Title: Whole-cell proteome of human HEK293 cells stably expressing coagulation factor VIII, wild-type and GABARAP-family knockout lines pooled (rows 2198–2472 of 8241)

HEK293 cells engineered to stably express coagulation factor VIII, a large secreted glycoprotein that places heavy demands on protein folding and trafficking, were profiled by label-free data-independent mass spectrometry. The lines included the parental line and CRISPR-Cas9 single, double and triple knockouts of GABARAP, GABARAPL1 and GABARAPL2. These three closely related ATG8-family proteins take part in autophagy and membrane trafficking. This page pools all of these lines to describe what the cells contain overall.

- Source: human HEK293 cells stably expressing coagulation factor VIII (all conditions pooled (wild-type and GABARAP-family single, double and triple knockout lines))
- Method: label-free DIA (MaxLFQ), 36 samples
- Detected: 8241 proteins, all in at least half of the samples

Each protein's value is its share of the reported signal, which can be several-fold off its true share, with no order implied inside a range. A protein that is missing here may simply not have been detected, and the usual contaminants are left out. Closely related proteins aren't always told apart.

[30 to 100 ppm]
gene,accession,description
AAMDC,Q9H7C9,Mth938 domain-containing protein
AARS2,Q5JTZ9,"Alanine--tRNA ligase, mitochondrial"
ACBD3,Q9H3P7,Golgi resident protein GCP60
ADD3,Q9UEY8,Gamma-adducin
ADK,P55263,Adenosine kinase
ANAPC7,Q9UJX3,Anaphase-promoting complex subunit 7
ANK2,Q01484,Ankyrin-2
ANKRD36C,Q5JPF3,Ankyrin repeat domain-containing protein 36C
AQR,O60306,RNA helicase aquarius
ARHGEF1,Q92888,Rho guanine nucleotide exchange factor 1
ARL6IP4,Q66PJ3,ADP-ribosylation factor-like protein 6-interacting protein 4
ARL8A,Q96BM9,ADP-ribosylation factor-like protein 8A
ARMT1,Q9H993,Damage-control phosphatase ARMT1
ASPH,Q12797,Aspartyl/asparaginyl beta-hydroxylase
ATP6V1C1,P21283,V-type proton ATPase subunit C 1
BMI1,P35226,Polycomb complex protein BMI-1
BRI3BP,Q8WY22,BRI3-binding protein
BROX,Q5VW32,BRO1 domain-containing protein BROX
BYSL,Q13895,Bystin
C19orf53,Q9UNZ5,Leydig cell tumor 10 kDa protein homolog
C1orf122,Q6ZSJ8,Uncharacterized protein C1orf122
CARNMT1,Q8N4J0,Carnosine N-methyltransferase
CCDC12,Q8WUD4,Coiled-coil domain-containing protein 12
CCDC43,Q96MW1,Coiled-coil domain-containing protein 43
CDC123,O75794,Translation initiation factor eIF2 assembly protein
CDC42BPB,Q9Y5S2,Serine/threonine-protein kinase MRCK beta
CDK11B,P21127,Cyclin-dependent kinase 11B
CEP170,Q5SW79,Centrosomal protein of 170 kDa
CEP43,O95684,Centrosomal protein 43
CHAMP1,Q96JM3,Chromosome alignment-maintaining phosphoprotein 1
CHD1L,Q86WJ1,Chromodomain-helicase-DNA-binding protein 1-like
CHMP3,Q9Y3E7,Charged multivesicular body protein 3
CKAP2,Q8WWK9,Cytoskeleton-associated protein 2
CKS1B,P61024,Cyclin-dependent kinases regulatory subunit 1
CLCC1,Q96S66,Chloride channel CLIC-like protein 1
CLINT1,Q14677,Clathrin interactor 1
CLPX,O76031,"ATP-dependent clpX-like chaperone, mitochondrial"
COL18A1,P39060,Collagen alpha-1(XVIII) chain
COPG2,Q9UBF2,Coatomer subunit gamma-2
COQ8A,Q8NI60,"Atypical kinase COQ8A, mitochondrial"
COX6A1,P12074,"Cytochrome c oxidase subunit 6A1, mitochondrial"
CPSF1,Q10570,Cleavage and polyadenylation specificity factor subunit 1
CREB1,P16220,Cyclic AMP-responsive element-binding protein 1
CRYBG3,Q68DQ2,Very large A-kinase anchor protein
CSNK1A1,P48729,Casein kinase I isoform alpha
CSNK1E,P49674,Casein kinase I isoform epsilon
CUL5,Q93034,Cullin-5
CWC15,Q9P013,Spliceosome-associated protein CWC15 homolog
DAD1,P61803,Dolichyl-diphosphooligosaccharide--protein glycosyltransferase subunit DAD1
DDX41,Q9UJV9,Probable ATP-dependent RNA helicase DDX41
DDX54,Q8TDD1,ATP-dependent RNA helicase DDX54
DHRS7,Q9Y394,Dehydrogenase/reductase SDR family member 7
DHX16,O60231,Pre-mRNA-splicing factor ATP-dependent RNA helicase DHX16
DIPK2A,Q8NDZ4,Divergent protein kinase domain 2A
DNASE2,O00115,Deoxyribonuclease-2-alpha
DNM1,Q05193,Dynamin-1
DOCK7,Q96N67,Dedicator of cytokinesis protein 7
EEA1,Q15075,Early endosome antigen 1
EIF2AK2,P19525,"Interferon-induced, double-stranded RNA-activated protein kinase"
EIF4E2,O60573,Eukaryotic translation initiation factor 4E type 2
EPB41L3,Q9Y2J2,Band 4.1-like protein 3
ERLIN1,O75477,Erlin-1
EXOC4,Q96A65,Exocyst complex component 4
EXOSC5,Q9NQT4,Exosome complex component RRP46
FAHD2A,Q96GK7,"Oxaloacetate tautomerase FAHD2A, mitochondrial"
FAM114A2,Q9NRY5,Protein FAM114A2
FAM3C,Q92520,Protein FAM3C
FANCI,Q9NVI1,Fanconi anemia group I protein
FDFT1,P37268,Squalene synthase
GAR1,Q9NY12,H/ACA ribonucleoprotein complex subunit 1
GBA1,P04062,Lysosomal acid glucosylceramidase
GCSH,P23434,"Glycine cleavage system H protein, mitochondrial"
GFUS,Q13630,GDP-L-fucose synthase
GGCX,P38435,Vitamin K-dependent gamma-carboxylase
GLA,P06280,Alpha-galactosidase A
GMPPB,Q9Y5P6,Mannose-1-phosphate guanylyltransferase catalytic subunit beta
GNAI1,P63096,Guanine nucleotide-binding protein G(i) subunit alpha-1
GNAQ,P50148,Guanine nucleotide-binding protein G(q) subunit alpha
GNG10,P50151,Guanine nucleotide-binding protein G(I)/G(S)/G(O) subunit gamma-10
GPSM1,Q86YR5,G-protein-signaling modulator 1
GSK3A,P49840,Glycogen synthase kinase-3 alpha
GSK3B,P49841,Glycogen synthase kinase-3 beta
GSTM2,P28161,Glutathione S-transferase Mu 2
GTF2B,Q00403,Transcription initiation factor IIB
GTF3C1,Q12789,General transcription factor 3C polypeptide 1
H1-0,P07305,Histone H1.0
HDDC3,Q8N4P3,"Guanosine-3',5'-bis(diphosphate) 3'-pyrophosphohydrolase MESH1"
HDHD3,Q9BSH5,Haloacid dehalogenase-like hydrolase domain-containing protein 3
HECTD4,Q9Y4D8,Probable E3 ubiquitin-protein ligase HECTD4
HIGD2A,Q9BW72,"HIG1 domain family member 2A, mitochondrial"
HK2,P52789,Hexokinase-2
HLA-B,P01889,"HLA class I histocompatibility antigen, B alpha chain"
HLTF,Q14527,Helicase-like transcription factor
HSPB1,P04792,Heat shock protein beta-1
HTRA2,O43464,"Serine protease HTRA2, mitochondrial"
IK,Q13123,Protein Red
IKBIP,Q70UQ0,Inhibitor of nuclear factor kappa-B kinase-interacting protein
IRGQ,Q8WZA9,Immunity-related GTPase family Q protein
ISOC2,Q96AB3,Isochorismatase domain-containing protein 2
JMJD6,Q6NYC1,Bifunctional arginine demethylase and lysyl-hydroxylase JMJD6
KPNA3,O00505,Importin subunit alpha-4
KRAS,P01116,GTPase KRas
LAMTOR3,Q9UHA4,Ragulator complex protein LAMTOR3
LCLAT1,Q6UWP7,Lysocardiolipin acyltransferase 1
LCMT1,Q9UIC8,Leucine carboxyl methyltransferase 1
LIMA1,Q9UHB6,LIM domain and actin-binding protein 1
LMAN2L,Q9H0V9,VIP36-like protein
LRPAP1,P30533,Alpha-2-macroglobulin receptor-associated protein
LTV1,Q96GA3,Protein LTV1 homolog
LYN,P07948,Tyrosine-protein kinase Lyn
LYPLA2,O95372,Acyl-protein thioesterase 2
M6PR,P20645,Cation-dependent mannose-6-phosphate receptor
MAP3K3,Q99759,Mitogen-activated protein kinase kinase kinase 3
MCAT,Q8IVS2,"Malonyl-CoA-acyl carrier protein transacylase, mitochondrial"
MCRIP1,C9JLW8,Mapk-regulated corepressor-interacting protein 1
METTL2B,Q6P1Q9,tRNA N(3)-cytidine methyltransferase METTL2B
MIA3,Q5JRA6,Transport and Golgi organization protein 1 homolog
MICALL1,Q8N3F8,MICAL-like protein 1
MICOS13,Q5XKP0,MICOS complex subunit MIC13
MRGBP,Q9NV56,MRG/MORF4L-binding protein
MRM2,Q9UI43,"rRNA methyltransferase 2, mitochondrial"
MRPL16,Q9NX20,Large ribosomal subunit protein uL16m
MRPL18,Q9H0U6,Large ribosomal subunit protein uL18m
MRPL38,Q96DV4,Large ribosomal subunit protein mL38
MRPL41,Q8IXM3,Large ribosomal subunit protein mL41
MRPL49,Q13405,Large ribosomal subunit protein mL49
MRPL50,Q8N5N7,Large ribosomal subunit protein mL50
MRPS18A,Q9NVS2,Large ribosomal subunit protein mL66
MRPS23,Q9Y3D9,Small ribosomal subunit protein mS23
MRPS24,Q96EL2,Small ribosomal subunit protein uS3m
MRPS9,P82933,Small ribosomal subunit protein uS9m
MTA3,Q9BTC8,Metastasis-associated protein MTA3
MTPN,P58546,Myotrophin
MYO1D,O94832,Unconventional myosin-Id
NAA20,P61599,N-alpha-acetyltransferase 20
NACC1,Q96RE7,Nucleus accumbens-associated protein 1
NATD1,Q8N6N6,Protein NATD1
NCDN,Q9UBB6,Neurochondrin
NCK1,P16333,SH2/SH3 adapter protein NCK1
NDRG1,Q92597,Protein NDRG1
NDUFA5,Q16718,NADH dehydrogenase [ubiquinone] 1 alpha subcomplex subunit 5
NDUFAF4,Q9P032,NADH dehydrogenase [ubiquinone] 1 alpha subcomplex assembly factor 4
NDUFB5,O43674,"NADH dehydrogenase [ubiquinone] 1 beta subcomplex subunit 5, mitochondrial"
NEK9,Q8TD19,Serine/threonine-protein kinase Nek9
NF1,P21359,Neurofibromin
NFU1,Q9UMS0,"NFU1 iron-sulfur cluster scaffold homolog, mitochondrial"
NHERF1,O14745,Na(+)/H(+) exchange regulatory cofactor NHE-RF1
NIFK,Q9BYG3,MKI67 FHA domain-interacting nucleolar phosphoprotein
NKRF,O15226,NF-kappa-B-repressing factor
NMD3,Q96D46,60S ribosomal export protein NMD3
NRBF2,Q96F24,Nuclear receptor-binding factor 2
NTMT1,Q9BV86,N-terminal Xaa-Pro-Lys N-methyltransferase 1
NUDCD1,Q96RS6,NudC domain-containing protein 1
NUP188,Q5SRE5,Nucleoporin NUP188
NUP58,Q9BVL2,Nucleoporin p58/p45
OGA,O60502,Protein O-GlcNAcase
OGFR,Q9NZT2,Opioid growth factor receptor
OSBP,P22059,Oxysterol-binding protein 1
P4HA1,P13674,Prolyl 4-hydroxylase subunit alpha-1
P4HA2,O15460,Prolyl 4-hydroxylase subunit alpha-2
PAF1,Q8N7H5,RNA polymerase II-associated factor 1 homolog
PAPOLA,P51003,Poly(A) polymerase alpha
PATL1,Q86TB9,Protein PAT1 homolog 1
PCYT1A,P49585,Choline-phosphate cytidylyltransferase A
PDCD2,Q16342,Programmed cell death protein 2
PDE6D,O43924,"Retinal rod rhodopsin-sensitive cGMP 3',5'-cyclic phosphodiesterase subunit delta"
PDRG1,Q9NUG6,p53 and DNA damage-regulated protein 1
PHF10,Q8WUB8,PHD finger protein 10
PICALM,Q13492,Phosphatidylinositol-binding clathrin assembly protein
PIH1D1,Q9NWS0,PIH1 domain-containing protein 1
PLCB3,Q01970,"1-phosphatidylinositol 4,5-bisphosphate phosphodiesterase beta-3"
PLS1,Q14651,Plastin-1
POGLUT3,Q7Z4H8,Protein O-glucosyltransferase 3
POLR1F,Q3B726,DNA-directed RNA polymerase I subunit RPA43
POLR3A,O14802,DNA-directed RNA polymerase III subunit RPC1
POLR3C,Q9BUI4,DNA-directed RNA polymerase III subunit RPC3
PPP1R2,P41236,Protein phosphatase inhibitor 2
PPP2R3C,Q969Q6,Serine/threonine-protein phosphatase 2A regulatory subunit B'' subunit gamma
PPP4R3A,Q6IN85,Serine/threonine-protein phosphatase 4 regulatory subunit 3A
PPP6R3,Q5H9R7,Serine/threonine-protein phosphatase 6 regulatory subunit 3
PRKAA1,Q13131,5'-AMP-activated protein kinase catalytic subunit alpha-1
PRKCD,Q05655,Protein kinase C delta type
PRPF38A,Q8NAV1,Pre-mRNA-splicing factor 38A
PTGFRN,Q9P2B2,Prostaglandin F2 receptor negative regulator
PTRH2,Q9Y3E5,"Peptidyl-tRNA hydrolase 2, mitochondrial"
PUS7,Q96PZ0,Pseudouridylate synthase 7 homolog
RAB32,Q13637,Ras-related protein Rab-32
RAB4A,P20338,Ras-related protein Rab-4A
RAB5A,P20339,Ras-related protein Rab-5A
RABGGTB,P53611,Geranylgeranyl transferase type-2 subunit beta
RABL3,Q5HYI8,Rab-like protein 3
RBM28,Q9NW13,RNA-binding protein 28
RBP1,P09455,Retinol-binding protein 1
RBPJ,Q06330,Recombining binding protein suppressor of hairless
RHEB,Q15382,GTP-binding protein Rheb
RMND1,Q9NWS8,Required for meiotic nuclear division protein 1 homolog
RNASEH2B,Q5TBB1,Ribonuclease H2 subunit B
RNASEH2C,Q8TDP1,Ribonuclease H2 subunit C
RPAP1,Q9BWH6,RNA polymerase II-associated protein 1
RPL26L1,Q9UNX3,Ribosomal protein uL24-like
RPL7L1,Q6DKI1,Ribosomal protein uL30-like
RPS19BP1,Q86WX3,Active regulator of SIRT1
RPS6KB1,P23443,Ribosomal protein S6 kinase beta-1
RRP1,P56182,Ribosomal RNA processing protein 1 homolog A
SAMHD1,Q9Y3Z3,Deoxynucleoside triphosphate triphosphohydrolase SAMHD1
SAP30BP,Q9UHR5,SAP30-binding protein
SCAF4,O95104,SR-related and CTD-associated factor 4
SCAF8,Q9UPN6,SR-related and CTD-associated factor 8
SCAMP4,Q969E2,Secretory carrier-associated membrane protein 4
SCPEP1,Q9HB40,Retinoid-inducible serine carboxypeptidase
SDAD1,Q9NVU7,Protein SDA1 homolog
SDF4,Q9BRK5,45 kDa calcium-binding protein
SDHC,Q99643,"Succinate dehydrogenase cytochrome b560 subunit, mitochondrial"
SEC24A,O95486,Protein transport protein Sec24A
SELENBP1,Q13228,Methanethiol oxidase
SEPHS1,P49903,"Selenide, water dikinase 1"
SH3BGRL,O75368,Adapter SH3BGRL
SH3GLB2,Q9NR46,Endophilin-B2
SHOC2,Q9UQ13,Leucine-rich repeat protein SHOC-2
SHPK,Q9UHJ6,Sedoheptulokinase
SLC25A22,Q9H936,Mitochondrial glutamate carrier 1
SLC7A1,P30825,High affinity cationic amino acid transporter 1
SMNDC1,O75940,Survival of motor neuron-related-splicing factor 30
SMS,P52788,Spermine synthase
SNX6,Q9UNH7,Sorting nexin-6
SPAST,Q9UBP0,Spastin
SPRYD4,Q8WW59,SPRY domain-containing protein 4
SRRM1,Q8IYB3,Serine/arginine repetitive matrix protein 1
SSNA1,O43805,Microtubule nucleation factor SSNA1
STK24,Q9Y6E0,Serine/threonine-protein kinase 24
STOM,P27105,Stomatin
STRBP,Q96SI9,Spermatid perinuclear RNA-binding protein
STRN,O43815,Striatin
STX4,Q12846,Syntaxin-4
SUN2,Q9UH99,SUN domain-containing protein 2
SUPT6H,Q7KZ85,Transcription elongation factor SPT6
SURF6,O75683,Surfeit locus protein 6
TANGO2,Q6ICL3,Transport and Golgi organization protein 2 homolog
TBC1D15,Q8TC07,TBC1 domain family member 15
TBC1D4,O60343,TBC1 domain family member 4
TBL1XR1,Q9BZK7,F-box-like/WD repeat-containing protein TBL1XR1
TBRG4,Q969Z0,FAST kinase domain-containing protein 4
TFB1M,Q8WVM0,"Dimethyladenosine transferase 1, mitochondrial"
TIMM17B,O60830,Mitochondrial import inner membrane translocase subunit Tim17-B
TMED8,Q6PL24,Protein TMED8
TMSB4X,P62328,Thymosin beta-4
TOMM20,Q15388,Mitochondrial import receptor subunit TOM20 homolog
TP53RK,Q96S44,EKC/KEOPS complex subunit TP53RK
TRMT1,Q9NXH9,tRNA (guanine(26)-N(2))-dimethyltransferase
TRUB1,Q8WWH5,Pseudouridylate synthase TRUB1
TUBGCP3,Q96CW5,Gamma-tubulin complex component 3
TYSND1,Q2T9J0,Peroxisomal leader peptide-processing protease
UBA5,Q9GZZ9,Ubiquitin-like modifier-activating enzyme 5
UBE2G2,P60604,Ubiquitin-conjugating enzyme E2 G2
UBE2O,Q9C0C9,(E3-independent) E2 ubiquitin-conjugating enzyme
UBE2Z,Q9H832,Ubiquitin-conjugating enzyme E2 Z
UBE4A,Q14139,Ubiquitin conjugation factor E4 A
UBR5,O95071,E3 ubiquitin-protein ligase UBR5
UBXN7,O94888,UBX domain-containing protein 7
UFC1,Q9Y3C8,Ubiquitin-fold modifier-conjugating enzyme 1
UGP2,Q16851,UTP--glucose-1-phosphate uridylyltransferase
UQCC2,Q9BRT2,Ubiquinol-cytochrome c reductase complex assembly factor 2
USP16,Q9Y5T5,Ubiquitin carboxyl-terminal hydrolase 16
USP24,Q9UPU5,Ubiquitin carboxyl-terminal hydrolase 24
VPS28,Q9UK41,Vacuolar protein sorting-associated protein 28 homolog
VPS45,Q9NRW7,Vacuolar protein sorting-associated protein 45
VRK1,Q99986,Serine/threonine-protein kinase VRK1
WASF1,Q92558,Actin-binding protein WASF1
WDR41,Q9HAD4,WD repeat-containing protein 41
XAB2,Q9HCS7,Pre-mRNA-splicing factor SYF1
XPO4,Q9C0E2,Exportin-4
YTHDC2,Q9H6S0,3'-5' RNA helicase YTHDC2
ZMYM2,Q9UBW7,Zinc finger MYM-type protein 2
ZNF512,Q96ME7,Zinc finger protein 512
ZRANB2,O95218,Zinc finger Ran-binding domain-containing protein 2